# Tb927.8.1500 (hypothetical protein, conserved), Trypanosoma brucei

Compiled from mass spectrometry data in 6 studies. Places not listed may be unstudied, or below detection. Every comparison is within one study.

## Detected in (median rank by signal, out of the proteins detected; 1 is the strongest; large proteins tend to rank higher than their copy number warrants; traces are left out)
bloodstream form [rank 840 of 3900 (1 study)]
cultured cells [rank 1700 of 3700 (4 studies, 1400 to 2100)]

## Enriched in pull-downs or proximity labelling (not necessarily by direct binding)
streptavidin pull-downs of biotinylated proteins from Trypanosoma brucei bloodstream-form cells | PABP1-TurboID pull-down vs untagged wild-type control | quantified only in PABP1 bait (n=3)